Title: TAF4 – Transcription initiation factor TFIID subunit 4, Homo sapiens (entries 1 to 171 of 343)

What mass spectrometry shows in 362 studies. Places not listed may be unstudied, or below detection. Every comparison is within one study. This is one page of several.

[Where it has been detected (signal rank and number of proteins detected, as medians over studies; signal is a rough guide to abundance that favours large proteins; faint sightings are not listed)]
- hESC-derived organoids  no. 1400 of 7200 (1 study)
- OCI-Ly1 cells  no. 1500 of 7900 (1 study)
- RC-K8 cells  no. 1500 of 7800 (1 study)
- T-ALL cells  no. 1500 of 7500 (1 study)
- KYSE-270 cells  no. 1900 of 8300 (1 study)
- T cells  no. 1900 of 5400 (1 study)
- NCI-H929 cells  no. 2400 of 8500 (1 study)
- JJN-3 cells  no. 2500 of 8400 (1 study)
- cerebellum  no. 1700 of 3800 (1 study)
- ovarian clear cell carcinoma cells  no. 2200 of 6100 (1 study)
- COR-L24 cells  no. 2600 of 8500 (1 study)
- T2 cells  no. 2000 of 4700 (1 study)
- MOLT-4 cells  no. 2200 of 5600 (2 studies, 2100 to 2300)
- cultured breast cell line  no. 2500 of 6900 (1 study)
- D283 Med cells  no. 2900 of 9600 (1 study)
- cerebral organoids  no. 2500 of 6800 (3 studies, 2100 to 4400)
- SU.86.86 cells  no. 2700 of 7900 (1 study)
- THP-1 macrophages (Homo sapiens with Vaccinia virus)  no. 2600 of 7200 (1 study)
- MD55A3 cells  no. 2700 of 7700 (1 study)
- Merkel cell carcinoma xenograft tumor (Homo sapiens with Mus musculus)  no. 3300 of 11000 (1 study)
- Huh-7 Lunet cells  no. 1700 of 2700 (1 study)
- HMC3 cells  no. 2900 of 8100 (2 studies, 2800 to 3000)
- pancreatic cancer cells  no. 2700 of 7000 (2 studies, 2700 to 2800)
- KBM-7 cells  no. 2900 of 7500 (1 study)
- 1321N1 cells  no. 3500 of 11000 (1 study)
- HL-60 cells  no. 2600 of 5600 (2 studies, 2200 to 2900)
- MIA PaCa-2 cells  no. 2700 of 6100 (5 studies, 1800 to 4600)
- HFFF-TERT fibroblasts (Homo sapiens with human cytomegalovirus)  no. 3000 of 7300 (1 study)
- iPSC-derived neural cells  no. 3200 of 8300 (1 study)
- naive T cells  no. 2600 of 5400 (1 study)
- peripheral blood mononuclear cells  no. 2600 of 5500 (2 studies, 2400 to 2900)
- spleen  no. 2000 of 3200 (1 study)
- memory T cells  no. 2700 of 5500 (1 study)
- SCC13 cells  no. 2400 of 4400 (1 study)
- HaCaT cells (Homo sapiens with Human alphaherpesvirus 1)  no. 3000 of 6600 (1 study)
- RKO cells  no. 3100 of 7000 (5 studies, 2700 to 3900)
- LS180 cells  no. 3900 of 11000 (1 study)
- CD4+ T cells  no. 3300 of 7700 (2 studies, 2900 to 3800)
- CD34+ hematopoietic stem/progenitor cells  no. 3100 of 7000 (1 study)
- mammary xenograft tumor (Homo sapiens with Mus musculus)  no. 3400 of 8100 (1 study)
- NLF cells  no. 2300 of 3600 (1 study)
- TT cells  no. 3400 of 8100 (1 study)
- iPSC-derived neuronal cells  no. 3300 of 7600 (1 study)
- fibroblasts (Homo sapiens with Human betaherpesvirus 5)  no. 3200 of 6900 (1 study)
- embryonic stem cells  no. 3500 of 8100 (4 studies, 2800 to 4500)
- KM12L4a cells  no. 2900 of 5600 (1 study)
- Flp-In T-REx 293 cells  no. 3500 of 8300 (1 study)
- heart left ventricle  no. 2900 of 5500 (1 study)
- neurons  no. 3000 of 5800 (1 study)
- Kasumi-1 cells  no. 2800 of 5200 (2 studies, 2200 to 3500)
- Ramos cells  no. 3200 of 6700 (2 studies, 2700 to 3800)
- VCaP cells  no. 3300 of 7100 (1 study)
- double-positive cells  no. 3000 of 5800 (1 study)
- Jurkat cells  no. 3400 of 7100 (10 studies, middle half 3100 to 3900)
- NB4 cells  no. 3100 of 6000 (1 study)
- 22Rv1 cells  no. 2800 of 4900 (3 studies, 2200 to 3100)
- SNU-C5 cells (Homo sapiens with Escherichia coli)  no. 3900 of 9100 (1 study)
- NALM-6 cells  no. 3600 of 8100 (1 study)
- THP-1 cells  no. 3200 of 6100 (7 studies, 1900 to 4000)
- OCI-AML3 cells  no. 2700 of 4500 (2 studies, 1800 to 3700)
- SNU-C5 cells  no. 3600 of 8000 (1 study)
- iPSC-derived macrophages  no. 3900 of 9100 (1 study)
- MEL202 R625G-DEG cells  no. 3600 of 7900 (1 study)
- trophectoderm-like cells  no. 3800 of 8600 (1 study)
- OVCAR-8 cells  no. 3300 of 6600 (1 study)
- iPSC-derived microglia  no. 3300 of 6500 (1 study)
- Huh7 cells (Homo sapiens with MERS coronavirus)  no. 3400 of 6900 (1 study)
- PL-21 cells  no. 3100 of 5700 (1 study)
- SK-MEL-28 cells  no. 4300 of 11000 (1 study)
- RS4;11 cells  no. 3200 of 5800 (1 study)
- N/TERT-1 keratinocytes  no. 3400 of 6900 (1 study)
- SW1990 cells  no. 3500 of 7000 (1 study)
- MM.1S cells  no. 3500 of 7000 (3 studies, 3200 to 4700)
- A2780 cells  no. 3600 of 7300 (3 studies, 1400 to 5100)
- GP2d cells  no. 3400 of 6700 (1 study)
- MCF7 and T47D cells  no. 3600 of 7400 (1 study)
- OCI-AML2 cells  no. 3000 of 5200 (2 studies, 2400 to 3700)
- HFFF-TERT fibroblasts (Homo sapiens with Human betaherpesvirus 5)  no. 3500 of 7000 (2 studies, 2900 to 4200)
- PSN1 cells  no. 4000 of 8900 (1 study)
- iPSC-derived cardiomyocytes  no. 4500 of 11000 (1 study)
- SK-N-BE(2) cells  no. 3500 of 6600 (2 studies, 3200 to 3700)
- TEX cells  no. 3500 of 6800 (1 study)
- AML cells  no. 3300 of 5800 (2 studies, 3100 to 3400)
- colorectal cancer organoids  no. 3400 of 6300 (2 studies, 2800 to 4100)
- HCT116 cells  no. 3500 of 6700 (15 studies, middle half 3000 to 4100)
- HT-1080 cells  no. 4000 of 8500 (2 studies, 3900 to 4000)
- synovial membrane  no. 3600 of 7000 (1 study)
- embryoid bodies  no. 3700 of 7200 (1 study)
- Mono-Mac-6 cells  no. 3400 of 6000 (1 study)
- HAP1 cells  no. 3800 of 7400 (6 studies, 3100 to 4100)
- Huh7 cells  no. 3900 of 7900 (6 studies, 3300 to 5200)
- SUM159PT cells  no. 3600 of 6800 (2 studies)
- HepG2 cells  no. 3700 of 7000 (16 studies, middle half 2900 to 4400)
- HEK293T cells  no. 3800 of 7400 (14 studies, middle half 3200 to 4100)
- MCF-7 cells  no. 3600 of 6600 (17 studies, middle half 2600 to 3800)
- TIG-3 cells  no. 3600 of 6700 (1 study)
- LP-1 cells  no. 4000 of 8100 (1 study)
- KM12 cells  no. 3700 of 6700 (1 study)
- RH36 cells  no. 2900 of 4300 (1 study)
- mesangial cells  no. 3700 of 6800 (1 study)
- OCI-AML5 cells  no. 3400 of 5900 (1 study)
- VL-17A cells  no. 3500 of 6100 (1 study)
- Caco-2 cells (Homo sapiens with Severe acute respiratory syndrome coronavirus 2)  no. 3500 of 6100 (2 studies, 2400 to 4600)
- ME-1 cells  no. 3400 of 5800 (1 study)
- HEL92.1.7 cells  no. 3400 of 5800 (1 study)
- HUVEC-CS cells  no. 3500 of 5900 (1 study)
- T47D cells  no. 3100 of 4800 (1 study)
- UT-7 cells  no. 3500 of 5900 (1 study)
- SKM-1 cells  no. 3500 of 6000 (1 study)
- MM6 cells  no. 3500 of 5900 (1 study)
- prostate cancer organoids  no. 3800 of 7100 (1 study)
- kidney tubules  no. 3200 of 5000 (1 study)
- Ishikawa cells  no. 3800 of 6800 (1 study)
- fibroblasts (Homo sapiens with human cytomegalovirus)  no. 3700 of 6600 (1 study)
- peripheral blood leukemia cells  no. 3500 of 5700 (2 studies, 3400 to 3500)
- SEM cells  no. 4200 of 8100 (1 study)
- neural stem cells  no. 4200 of 8400 (2 studies, 3900 to 4600)
- HaCaT cells  no. 4200 of 8400 (3 studies, 3100 to 5300)
- ERα-CALUX cells  no. 3200 of 4700 (1 study)
- A549 cells (Homo sapiens with Influenza A virus)  no. 4400 of 8800 (2 studies, 3000 to 5700)
- MDA-MB-468 cells  no. 4400 of 8800 (2 studies, 4200 to 4500)
- OV231 cells  no. 4000 of 7200 (1 study)
- KG-1 cells  no. 3600 of 6000 (1 study)
- LS1034 cells  no. 4200 of 7900 (1 study)
- KG-1a cells  no. 3600 of 6000 (1 study)
- induced pluripotent stem cells  no. 4200 of 7800 (9 studies, middle half 3400 to 4500)
- OPM-2 cells  no. 4300 of 8100 (1 study)
- MV4-11 cells  no. 4000 of 7000 (4 studies, 3500 to 5200)
- skull  no. 3400 of 5100 (1 study)
- SIG-M5 cells  no. 3600 of 5800 (1 study)
- GAMG cells  no. 4000 of 7000 (2 studies, 3800 to 4100)
- SW620 cells  no. 4000 of 7200 (1 study)
- RD cells  no. 4200 of 7700 (2 studies, 3000 to 5400)
- CD4+CCR6- T cells  no. 3400 of 5000 (1 study)
- colon cancer cells  no. 3800 of 6100 (1 study)
- HEK293 cells  no. 4100 of 7100 (21 studies, middle half 3200 to 4500)
- SNU-387 cells  no. 3800 of 6300 (2 studies, 3300 to 4400)
- SET-2 cells  no. 3700 of 5900 (1 study)
- neural progenitor cells  no. 4100 of 7300 (3 studies, 2800 to 4800)
- Flp-In 293 cells  no. 4200 of 7700 (1 study)
- GSC456 glioblastoma stem cells  no. 4100 of 7000 (1 study)
- EBC-1 cells  no. 4100 of 7100 (1 study)
- A375 cells  no. 4400 of 8000 (5 studies, 1100 to 5200)
- fibroblasts  no. 4200 of 7300 (3 studies, 4000 to 4700)
- MDA-MB-231 cells  no. 4800 of 9300 (5 studies, 1800 to 5400)
- LNCaP cells  no. 4300 of 7600 (2 studies, 3100 to 5500)
- lentoid bodies  no. 4600 of 8700 (1 study)
- A549-ACE2 cells (Homo sapiens with Severe acute respiratory syndrome coronavirus 2)  no. 3900 of 6300 (1 study)
- CD8+ CAR-T cells  no. 4000 of 6400 (1 study)
- Caco-2 cells  no. 4100 of 6800 (3 studies, 3500 to 4500)
- PEO1 cells  no. 3900 of 6300 (1 study)
- OVCAR-3 cells  no. 4600 of 8700 (2 studies, 3600 to 5700)
- A549 cells  no. 4300 of 7400 (12 studies, middle half 3800 to 5000)
- LNCaP AI cells  no. 4100 of 6700 (1 study)
- ARPE-19 cells  no. 4600 of 8300 (1 study)
- U2OS cells  no. 4400 of 7500 (8 studies, middle half 3900 to 4600)
- ovarian tumor  no. 4300 of 7300 (1 study)
- Panc 10.05 cells  no. 3700 of 5500 (1 study)
- A549 cells (Homo sapiens with Simian adenovirus Y25 with Severe acute respiratory syndrome coronavirus 2)  no. 4000 of 6400 (1 study)
- SH-SY5Y cells  no. 4700 of 8700 (7 studies, 3700 to 5500)
- fibroblasts (Homo sapiens with Murine respirovirus)  no. 4300 of 7300 (1 study)
- SK-N-BE(2) cells (Homo sapiens with Human alphaherpesvirus 3)  no. 3800 of 5600 (1 study)
- NCI-H1568 cells  no. 4300 of 7200 (1 study)
- NCI-H2030 cells  no. 4000 of 6200 (1 study)
- EOL-1 cells  no. 3900 of 5900 (1 study)
- U-937 cells  no. 3900 of 5800 (3 studies, 2900 to 4400)
- leukemic stem/progenitor cells  no. 4500 of 7800 (1 study)
- PLB-985 cells  no. 3900 of 5900 (1 study)
- giant cell tumor of bone cells  no. 4300 of 7000 (1 study)
- SD-1 cells  no. 3900 of 5700 (1 study)
- NCI-H660 cells  no. 5000 of 9500 (1 study)